**NLR family member X1 (NLRX1), Chlorocebus sabaeus [A0A0D9S3U2]**

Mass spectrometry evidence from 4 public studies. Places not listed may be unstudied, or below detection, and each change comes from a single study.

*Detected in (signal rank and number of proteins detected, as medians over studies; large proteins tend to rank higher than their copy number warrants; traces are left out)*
COS-7 cells [no. 3500 of 7900 (1 study)]
Vero E6 cells (Chlorocebus sabaeus with Severe acute respiratory syndrome coronavirus 2) [no. 2700 of 4400 (3 studies, 2700 to 3800)]
Vero E6 cells [no. 3100 of 5100 (2 studies, 2000 to 4100)]